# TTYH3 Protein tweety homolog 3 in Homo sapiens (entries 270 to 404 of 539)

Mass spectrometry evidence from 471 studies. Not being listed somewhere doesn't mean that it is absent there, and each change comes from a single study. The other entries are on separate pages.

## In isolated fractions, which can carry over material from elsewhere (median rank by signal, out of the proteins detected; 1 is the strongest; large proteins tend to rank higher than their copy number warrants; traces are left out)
- SK-N-AS cells, plasma membrane | rank 370 of 4400 (1 study)
- rhabdomyosarcoma cells, membranes | rank 380 of 4500 (1 study)
- MRC-5 cells, extracellular vesicles | rank 170 of 860 (2 studies, 110 to 240)
- A549 cells, early endosomes (Homo sapiens with Influenza A virus) | rank 540 of 7400 (1 study)
- HepG2 cells, mitochondria | rank 260 of 1700 (1 study)
- MDA-MB-231 cells, extracellular vesicles | rank 250 of 1500 (2 studies, 170 to 330)
- HEK293T cells, extracellular vesicles | rank 330 of 2300 (4 studies, 180 to 860)
- MCF10A cells, extracellular vesicles | rank 230 of 1000 (1 study)
- endothelial cells, extracellular vesicles | rank 260 of 1100 (1 study)
- breast fibroblasts, extracellular vesicles | rank 270 of 1100 (1 study)
- MOLM-14 cells, extracellular vesicles | rank 440 of 2800 (1 study)
- brain microvascular endothelial cells, extracellular vesicles | rank 330 of 1500 (1 study)
- AGS cells, extracellular vesicles (Homo sapiens with Helicobacter pylori) | rank 330 of 1600 (1 study)
- cerebral organoids, extracellular vesicles | rank 310 of 1300 (1 study)
- amniotic fluid, extracellular vesicles | rank 570 of 4100 (2 studies, 420 to 710)
- ARPE-19 cells, late endosomes | rank 460 of 2400 (1 study)
- pancreatic stellate cells, cell surface | rank 390 of 1800 (1 study)
- IMR-90 cells, lysosomes | rank 350 of 1300 (1 study)
- IMR-90 cells, soluble fraction | rank 880 of 7100 (1 study)
- iPSC-derived astrocytes, extracellular vesicles | rank 640 of 3600 (1 study)
- PANC-1 cells, extracellular vesicles | rank 540 of 2500 (1 study)
- iPSC-derived astrocytes, extracellular vesicles (Homo sapiens with JC polyomavirus) | rank 690 of 3600 (1 study)
- SH-SY5Y cells, cell surface | rank 570 of 2300 (1 study)
- TOM-1 cells, cell surface | rank 590 of 2300 (1 study)
- SEM cells, cell surface | rank 600 of 2400 (1 study)
- SUP-B15 cells, cell surface | rank 610 of 2300 (1 study)
- KOPN-8 cells, cell surface | rank 590 of 2100 (1 study)
- platelets, secretome | rank 550 of 1900 (1 study)
- engineered vascular tissue, soluble extract | rank 1100 of 8100 (1 study)
- Jurkat cells, extracellular vesicles | rank 830 of 3600 (1 study)
- COLO 205 cells, extracellular vesicles | rank 630 of 2100 (1 study)
- LNCaP cells, extracellular vesicles | rank 900 of 3800 (1 study)
- ASC52telo cells, extracellular vesicles | rank 900 of 3700 (1 study)
- U2OS cells, mitochondrial membranes | rank 990 of 3600 (1 study)
- glioblastoma cells, mitochondria-associated membranes | rank 1900 of 7500 (1 study)

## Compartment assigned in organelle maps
- lysosome (UniProt gives cell membrane) | Flp-In 293 cells, HFFF2 cells, U2OS cells, HEK293 cells
- Golgi apparatus, including endosome and lysosome (UniProt gives cell membrane) | HCC827 cells, MCF7 cells, NCI-H322 cells, U251 cells

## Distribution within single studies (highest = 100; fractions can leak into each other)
- central nervous system cancer cell lines 100, biliary tract cancer cell lines 87, upper aerodigestive tract cancer cell lines 81, kidney cancer cell lines 76, down to haematopoietic and lymphoid cancer cell lines 26
- BT-549 cells 100, HCC1187 cells 86, HCC70 cells 54, HCC1954 cells 54, down to LCC2 cells 31
- MDA-MB-157 cells 100, CAL-51 cells 57, SUM149PT cells 50, HCC1419 cells 47, down to T47D cells 35
- BT-549 cells 100, MDA-MB-468 cells 36, HCC1937 cells 30, SUM185PE cells 28, down to HCC2157 cells 22
- cortical neurons 100, neural progenitor cells 25, induced pluripotent stem cells 8
- hepatic stellate cells 100, liver sinusoidal endothelial cells 18, Kupffer cells 6, hepatocytes 2
- foreskin fibroblasts 100, embryoid bodies 60, embryonic stem cells 57
- foreskin fibroblasts 100, embryonic stem cells 53, embryoid bodies 41
- TOM-1 cells cell surface 100, SUP-B15 cells cell surface 91, SEM cells cell surface 80, KOPN-8 cells cell surface 67, down to BV-173 cells cell surface 27
- G-361 cells 100, SK-MEL-3 cells 26, SK-MEL-1 cells 10, SH-4 cells 6, down to A375 cells 4
- COG-LL-402h cells 100, COG-LL-355h cells 77, COG-LL-317 cells 67, COG-LL-332h cells 58, down to Jurkat cells 19
- Hep3B cells 100, PH5CH hepatocytes 53, HLF cells 46, HLE cells 38, down to PLC/PRF/5 cells 1
- Hep3B cells 100, PH5CH-LTm cells 69, PH5CH cells 52, HLF cells 45, down to PLC/PRF/5 cells 1
- GIN8 cells membranes 100, GIN31 cells membranes 96, astrocytes membranes 95, GIN28 cells membranes 20
- JHOC-5 cells 100, IGROV1 cells 100, KURAMOCHI cells 58, CaOV3 cells 35, down to NIH:OVCAR-3 cells 29
- fractions of DiFi cells: heavy extracellular vesicles 100, extracellular vesicles 86, non-vesicular fraction 16
- fractions of MDA-MB-231 cells: small extracellular vesicles 100, large extracellular vesicles 23, blebbisomes 21, motile vesicles 16

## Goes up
- 6 Gy irradiation (48 h) vs untreated, in PBRM1 knockout cells — human 1BR3-hTERT immortalized fibroblasts — 2.1-fold (n=2)
- gefitinib (48 h) vs untreated, both with control siRNA — human A431 epidermoid carcinoma cells — 1.4-fold (n=3)
- gefitinib (48 h) vs untreated, both with BCL6 siRNA — human A431 epidermoid carcinoma cells — 1.6-fold (n=3)
- bleomycin (60 ug/mL, 72 h) vs DMSO control — human A549 lung adenocarcinoma cells — 1.7-fold (n=5)
- cisplatin vs dimethylformamide vehicle — human A549 lung carcinoma cells — 2.5-fold (n=5)
- PRDX6 knockdown vs control siRNA — human A549 lung carcinoma cells — 1.6-fold (n=3)
- 3D culture vs 2D adherent culture, control shGFP cells — human A673 Ewing sarcoma cells — 1.4-fold (n=3)
- doxycycline-induced EWSR1-FLI1 knockdown vs untreated — human A673 Ewing sarcoma cells with doxycycline-inducible EWSR1-FLI1 shRNA — 2.1-fold (n=3)
- SARS-CoV-2 infection vs mock — primary human brain astrocytes cultured from healthy cortical tissue — 1.5-fold (n=3)
- HIV-1 and SARS-CoV-2 co-infection vs mock — primary human brain astrocytes cultured from healthy cortical tissue — 1.7-fold (n=3)
- BT-549 triple-negative breast cancer cells vs non-tumorigenic MCF-10A cells — human BT-549 breast cancer cells vs human MCF-10A breast epithelial cells — 7.4-fold (n=9)
- hESC-macrophage engraftment vs no macrophages, day 3 — engineered cardiac microtissues from human embryonic stem cell-derived cardiomyocytes and fibroblasts — 3.2-fold (n=7)
- doxycycline-induced EWSR1-FLI1 knockdown vs untreated — human CHLA-10 Ewing sarcoma cells with doxycycline-inducible EWSR1-FLI1 shRNA — 1.5-fold (n=3)
- doxycycline-induced EWSR1-ERG knockdown vs untreated — human CHLA-25 Ewing sarcoma cells with doxycycline-inducible EWSR1-ERG shRNA — 1.8-fold (n=3)
- 1% O2 vs 20% O2 for 7 days — primary human coronary artery endothelial cells cultured for 7 days — 6.9-fold (n=5)
- neurons vs neural progenitor cells — cortical neurons differentiated from human induced pluripotent stem cells vs neural progenitor cells differentiated from human induced pluripotent stem cells — 3.6-fold (n=6)
- cortical organoids (IDMA medium) vs undifferentiated iPSCs — 10-week cortical organoids differentiated from human induced pluripotent stem cells vs human induced pluripotent stem cells (UCLiOO017-A-1 line) — 6-fold (n=3)
- cortical organoids (BrainPhys medium) vs undifferentiated iPSCs — 10-week cortical organoids differentiated from human induced pluripotent stem cells vs human induced pluripotent stem cells (UCLiOO017-A-1 line) — 9.4-fold (n=3)
- Torin plus ATR inhibitor vs Torin alone — cultured human cells (FamC set) — 1.3-fold (n=4)
- Torin plus ATR inhibitor vs Torin alone — cultured human cells (FamB set) — 1.5-fold (n=4)
- STM METTL3 inhibitor vs DMSO — cultured human cells — 1.7-fold (n=4)
- conversion into adipocyte-like cells vs non-converted fibroblasts — normal human dermal fibroblasts cultured in vitro — 1.9-fold (n=6)
- 14 days of differentiation (PBS) vs undifferentiated — human neural stem cells differentiated in culture for 14 days vs human neural stem cells in culture — 3-fold (n=3)
- embryoid bodies vs iPSCs — embryoid bodies differentiated from human hi12 iPSCs vs human hi12 induced pluripotent stem cells — 1.4-fold (n=3)
- doxycycline-induced EWSR1-FLI1 knockdown vs untreated — human EW-1 Ewing sarcoma cells with doxycycline-inducible EWSR1-FLI1 shRNA — 2.1-fold (n=3)
- doxycycline-induced EWSR1-ERG knockdown vs untreated — human EW-3 Ewing sarcoma cells with doxycycline-inducible EWSR1-ERG shRNA — 1.5-fold (n=3)
- doxycycline-induced EWSR1-FLI1 knockdown vs untreated — human EW-7 Ewing sarcoma cells with doxycycline-inducible EWSR1-FLI1 shRNA — 1.6-fold (n=3)
- neoplastic parenchyma vs histologically healthy acinar parenchyma — microdissected parenchymal regions of pancreas from pancreatic ductal adenocarcinoma patients — 2.6-fold (n=9)
- chloroquine vs untreated — human Hap1 cells — 3-fold (n=2)
- chloroquine vs untreated, both DDI2 knockout — human Hap1 cells — 2.1-fold (n=2)
- E326K GCase overexpression vs empty vector — human Flp-In T-REx HEK293 cells inducibly expressing V5-FLAG-tagged GCase or empty vector — 1.3-fold (n=2)
- alternative oxidase expression vs none, in COX6B1 knockout cells — human HEK293 cells — 4.3-fold (n=3, technical repeats)
- AOX expression in COX6B1 knockout vs COX6B1 knockout — human HEK293 cells — 3.1-fold (n=3)
- chronic heat stress 39 °C for 1 day vs 37 °C, wild type — human HEK293T cells — 1.7-fold (n=3)
- chronic heat stress 39 °C for 4 days vs 37 °C, wild type — human HEK293T cells — 2.3-fold (n=3)
- chronic heat stress 39 °C for 4 days vs 37 °C, Hsp90α knockout — human HEK293T cells — 1.6-fold (n=3)
- 14 days on 3D PDMS scaffolds vs day 0 — CD34-positive hematopoietic stem cells from mobilized peripheral blood of healthy donors, expanded in vitro — 2.2-fold (n=4)
- sodium butyrate (0.5 mM, 5 days) vs undifferentiated — human HL-60 clone 15 cells — 2.2-fold (n=4)
- sodium butyrate plus IL-5 (5 days) vs undifferentiated — human HL-60 clone 15 cells — 3-fold (n=4)
- miR-940 overexpression vs control pre-miR transfection — human HT-1080 fibrosarcoma cells — 2.1-fold (n=4)
- RSL3 vs vehicle (DMSO) — human HT-1080 fibrosarcoma cells — 1.5-fold (n=3)
- Ngn2-induced neurons (18 days) vs hiPSCs — human hiPSC-derived Ngn2-induced neurons vs human hiPSCs — 4.4-fold (n=2)
- 9 days of differentiation vs undifferentiated iPSCs — human iPSC-derived NGN2-induced glial-free excitatory neurons (igNeurons) differentiated from iPSCs — 8-fold (n=3)
- day 40 neurons vs undifferentiated iPSCs — human iPSC-derived NGN2-induced glial-free excitatory neurons (igNeurons) differentiated from iPSCs — 7-fold (n=3)
- day 7 of neuronal induction vs undifferentiated iPSCs — human iPSC-derived cells carrying doxycycline-inducible NGN2, cultured feeder-free — 2.9-fold (n=3)
- day 14 of neuronal induction vs undifferentiated iPSCs — human iPSC-derived cells carrying doxycycline-inducible NGN2, cultured feeder-free — 4.1-fold (n=3)
- day 60 vs day 5 of maturation, cTnC D65A mutant — human iPSC-derived cardiomyocytes — 2.8-fold (n=3)
- day 17 of differentiation vs day 0 — human induced pluripotent stem cells differentiated into keratinocytes in culture — 1.9-fold (n=5)
- day 10 of neuronal differentiation vs undifferentiated iPSCs — human KOLF2.1J iPSCs differentiated into neurons in culture — 2.3-fold (n=5)
- day 14 of neuronal differentiation vs undifferentiated iPSCs — human KOLF2.1J iPSCs differentiated into neurons in culture — 2.6-fold (n=5)
- day 21 of neuronal differentiation vs undifferentiated iPSCs — human KOLF2.1J iPSCs differentiated into neurons in culture — 3.2-fold (n=5)
- day 28 of neuronal differentiation vs undifferentiated iPSCs — human KOLF2.1J iPSCs differentiated into neurons in culture — 3.4-fold (n=5)
- day 7 of differentiation vs day 0 iPSCs — human Ff-I01 iPSCs differentiated into hepatocyte-like cells in 2D culture — 1.7-fold (n=3)
- day 9 of differentiation vs day 0 iPSCs — human Ff-I01 iPSCs differentiated into hepatocyte-like cells in 2D culture — 1.7-fold (n=3)
- day 11 of differentiation vs day 0 iPSCs — human Ff-I01 iPSCs differentiated into hepatocyte-like cells in 2D culture — 2.6-fold (n=3)
- day 13 of differentiation vs day 0 iPSCs — human Ff-I01 iPSCs differentiated into hepatocyte-like cells in 2D culture — 3.2-fold (n=3); this study has 2 more such comparisons
- pitavastatin (24 h) vs DMSO, in BRAF-inhibitor resistant cells — human K029A melanoma cells — 1.4-fold (n=3)
- MYLIP knockdown vs non-targeting control — lysosomes isolated by Lyso-IP from human K562 CRISPRi cells (total lysosomal extract) — 1.8-fold (n=3)
- imatinib-resistant ImR vs parental K562, both drug-free — human K562 chronic myeloid leukemia cells and their imatinib-resistant derivative ImR — 1.6-fold (n=4)
- day 15 of differentiation vs day 0, wild type — human LUHMES cells differentiated towards neurons in culture — 5.2-fold (n=3)
- palbociclib (7 days) vs DMSO, in serum-containing medium — human MDA-MB-231 breast cancer cells — 2.9-fold (n=2)
- palbociclib (7 days) vs DMSO, serum-free medium for the last 24 h — human MDA-MB-231 breast cancer cells — 2.5-fold (n=3)
- doxycycline-induced CTTN knockdown vs uninduced — Mel-167 circulating melanoma tumor cell line with doxycycline-inducible CTTN shRNA — 1.7-fold (n=3)
- doxycycline-induced EWSR1-FLI1 knockdown vs untreated — human MHH-ES-1 Ewing sarcoma cells with doxycycline-inducible EWSR1-FLI1 shRNA — 3.6-fold (n=3)
- day 21 neural stem cells vs day 0 iPSCs — 3D neural stem cell spheroids derived from human SBAD2 iPSCs by neural induction vs human SBAD2 induced pluripotent stem cells — 5.2-fold (n=5)
- DOT1L inhibitor plus EZH2 inhibitor vs DMSO — human OCI-Ly18 diffuse large B cell lymphoma cells — 4.1-fold (n=4)
- EZH2 inhibitor vs DMSO — human OCI-Ly7 diffuse large B cell lymphoma cells — 1.6-fold (n=4)
- DOT1L inhibitor plus EZH2 inhibitor vs DMSO — human OCI-Ly8 diffuse large B cell lymphoma cells — 2.1-fold (n=4)
- PRLX-93936 (500 nM, 10 h) vs DMSO — human PANC-1 pancreatic cancer cells — 1.6-fold (n=3)
- RMC-7977 (168 h) vs DMSO — human PANC-1 pancreatic cancer cells — 2.9-fold (n=3)
- signet ring carcinoma cells vs non-cancerous epithelial cells — laser-microdissected cells from formalin-fixed prostate tissue of a patient with signet ring cell carcinoma — quantified only in signet ring cells (n=3)
- day 8 vs day 0 of neuronal induction, 3D culture — human ReNcell neural stem cells differentiated into neurons — 1.5-fold (n=2)
- day 18 vs day 0 of neuronal induction, 3D culture — human ReNcell neural stem cells differentiated into neurons — 1.5-fold (n=2)
- miR-143 mimic vs scrambled control miRNA — primary human retinal endothelial cells — 1.7-fold (n=4)
- retinoic acid (7 days) vs vehicle — human SH-SY5Y neuroblastoma cells — 1.7-fold (n=3)
- differentiated vs undifferentiated, wild type — human SH-SY5Y neuroblastoma cells — 2.1-fold (n=3)
- differentiation for 10 days vs undifferentiated, wild type — human SH-SY5Y neuroblastoma cells — 2-fold (n=3)
- FB23-2 (8 µM, 24 h) vs DMSO — patient-derived SU-DIPGXIII diffuse midline glioma cells — 2.8-fold (n=3)
- GPX1 shRNA knockdown vs non-targeting control shRNA — human T-5H-FC#1 myxoid liposarcoma model cells transduced with lentiviral shRNA, grown as adherent monolayer cultures — 1.9-fold (n=3)
- day 90 vs day 60 — intact dorsal forebrain-enriched telencephalic organoids grown from human H9 embryonic stem cells — 1.3-fold (n=3)
- Nutlin-3a (24 h) vs DMSO, in parental cells — human U2OS osteosarcoma cells — 1.8-fold (n=10)